Title: Plasmodium falciparum PF3D7_1408800 – Uncharacterized protein

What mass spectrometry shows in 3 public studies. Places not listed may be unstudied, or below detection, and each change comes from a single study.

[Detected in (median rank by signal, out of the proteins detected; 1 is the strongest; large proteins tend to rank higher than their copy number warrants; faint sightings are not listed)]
- stage V gametocytes  rank 960 of 2300 (1 study)
- cultured cells  rank 2600 of 4100 (1 study)

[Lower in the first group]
- DPL deletion vs wild type, day 6, in Plasmodium falciparum IGP2 gametocytes in cultured human red blood cells: 4.4-fold (n=4)
- DPL deletion vs wild type, day 9, in Plasmodium falciparum IGP2 gametocytes in cultured human red blood cells: 4.5-fold (n=4)
- DPL deletion vs wild type, day 12, in Plasmodium falciparum IGP2 gametocytes in cultured human red blood cells: 6.8-fold (n=4)

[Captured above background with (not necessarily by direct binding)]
- SPM3-BirA*-GFP pull-down vs parental control pull-down, in streptavidin pull-downs from Plasmodium falciparum 3D7-iGP stage III gametocytes grown in human erythrocytes: 3.3-fold (n=3)